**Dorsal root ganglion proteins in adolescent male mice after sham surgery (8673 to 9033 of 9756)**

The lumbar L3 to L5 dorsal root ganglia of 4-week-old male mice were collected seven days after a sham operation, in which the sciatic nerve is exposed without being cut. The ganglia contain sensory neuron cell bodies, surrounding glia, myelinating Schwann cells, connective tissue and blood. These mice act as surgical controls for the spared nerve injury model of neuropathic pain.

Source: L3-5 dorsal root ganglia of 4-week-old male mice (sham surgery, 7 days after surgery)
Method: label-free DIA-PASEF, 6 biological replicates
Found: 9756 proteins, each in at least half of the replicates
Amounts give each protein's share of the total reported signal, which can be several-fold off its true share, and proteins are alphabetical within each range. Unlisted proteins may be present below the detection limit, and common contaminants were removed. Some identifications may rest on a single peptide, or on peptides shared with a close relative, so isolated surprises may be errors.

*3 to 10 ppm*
Aass
Abcc10
Abcc9
Abi3
Abitram
Actr6
Acvr1b
Adamtsl1
Adat3
Adgrg2
Agtr1a
Alox15
Amd1/Amd2
Ankrd39
Ankrd9
Apbb3
Apobec2
Arap3
Arhgap33
Arl13b
Armc9
Asap3
Atad2
Atg4a
Atraid
Auts2
Axin1
B3galt1
Bap1
Bhmt
Castor1/Castor2
Cbarp
Cbx6
Ccdc61
Ccdc8
Ccdc85a
Ccr1
Cd180
Cdh10
Cdk2
Cenpc
Cfap300
Chpf
Chrng
Clec2d
Clk1/Clk4
Clmp
Cntrob
Coa8
Col6a4
Cox18
Cpm
Cpxm2
Cryba2
Cxcr4
Ddx25
Def8
Depdc1b
Dhx58
Dipk1a
Dnase1l1
Dph3
Dus2
Dxo
Ecscr
Efcab7
Elf2
Elof1
Emcn
Enpp3
Epha3/Epha4/Epha5
Ercc5
Erg
Esrra
Fam135a
Fam20c
Fastk
Fbh1
Fbxl17
Fbxl19
Fbxo27
Fbxo31
Fbxw5
Fmn1
Foxc2
Foxn3
Fpgt
Frs2
Furin
Fyb1
Gas1
Gatad1
Gemin7
Ggnbp2
Gimap1
Gimap8
Gjb2
Glmp
Glyctk
Gmcl1
Gmip
Gng4
Gp5
Gpr137b
Gpr149
Gprc5c
Grik3
Grm1
Gtpbp6
Gxylt1
Habp2
Hapln2
Heph
Herc6
Hexd
Hpdl
Hpgds
Ica1l
Ice1
Igf2
Igf2bp1
Il6
Ing1
Ing3
Inpp4b
Iqcd
Irag1
Irf5
Irf6
Irs1
Jmjd1c
Kbtbd4
Kcnd3
Kcnh2
Kcnip2
Kcnip4
Kdm1b
Kdm6a
Kdm8
Khdc4
Kiaa1549
Kics2
Kifc1
Klc3
Klhdc8b
Klhl12
Klhl17
Kti12
Lats2
Leng1
Lig1
Lin37
Lingo1
Lmtk2
Lpin2
Lrch2
Lrig1
Lrrk1/Tanc2
Lzts3
Malsu1
Map3k10
Marf1
Matcap2
Mcpt8
Med21
Med7
Meox2
Mettl2
Mex3b/Mex3d
Mfhas1
Mgmt
Mical2
Miip
Mkrn1
Mllt3
Mmp25
Mmrn1
Mphosph6
Mpped2
Mtmr14
Mtmr4
Mup20
Mup3
Naa11
Naa80
Nadsyn1
Nap1l3
Narf
Nat1/Nat2/Nat3
Nav3
Ncf4
Nckap5l
Nfatc2
Nfatc2ip
Nhej1
Nkap
Nkapl
Nmnat3
Noct
Nova1
Nova2
Nsa2
Nsd1
Nsmce3
Nudt13
Nxt2
Nyap1
Olfml2b
Oma1
Orai1
Osbp2
P2ry2
P3h4
Pank1
Paqr5
Pard6b
Parp10
Patz1
Pcdha10/Pcdha4/Pcdha7
Pcmtd2
Pcnx1
Peli1
Phactr3
Phtf2
Piezo1
Pigh
Pign
Pigw
Pik3ip1
Plcxd2
Pola1
Polr1a
Polr1e
Polr2m
Polr3g
Pop5
Pphln1
Ppm1d
Ppp1r16b
Pradc1
Prdm10
Prdm11
Prkch
Prpf18
Prr5
Rad54l2
Rad9a
Rarg
Rasgef1c
Rbm4b
Rbmx2
Rflna
Rflnb
Rgl3
Rnf130
Rnf139
Rnf149
Rnf187
Rnf212b
Rnf34
Rnf6
Robo1
Rpap2
Rpusd3
Rrp36
Rsl24d1
Rsrc1
Rubcn
Rundc3b
Rxfp1
Samd10
Scd4
Scg5
Scgn
Scnm1
Sdhaf4
Senp2
Sez6
Sgpp2
Sgsm2
Sh3gl3
Shc2
Shh
Skap2
Slc14a1
Slc25a21
Slc25a45
Slc35c1
Slc35f2
Slc37a2
Slc7a8
Slc8a1
Slitrk3
Smox
Smyd1
Sox17
Sox5/Sox6
Sp2
Spata6
Spry2
Spsb2
Spty2d1
Sufu
Supt20h
Syn3
Tbc1d30
Tceal1
Tcf12
Tfdp1
Tfe3
Thsd1
Tlk2
Tma16
Tmco6
Tmem106a
Tmem164
Tmem254
Tmem94
Tmprss11c
Tnr
Trim12a
Trim14
Trim62
Trit1
Ttc12
Ttc30a2
Ttc30b
Ttpal
Tusc1
Txnl4b
Ushbp1
Usp3
Usp33
Usp45
Utp3
Vasn
Vmac
Vstm4
Wdcp
Wdr55
Wdr89
Wnt6
Wrap53
Xkr7
Xpc
Yjefn3
Yod1
Zbp1
Zfand3
Zmiz2
Znf131
Znf143
Znf280c
Znf281
Znf511
Znf608
Znf740
Znf865
Znhit2
Znrf1
Zzz3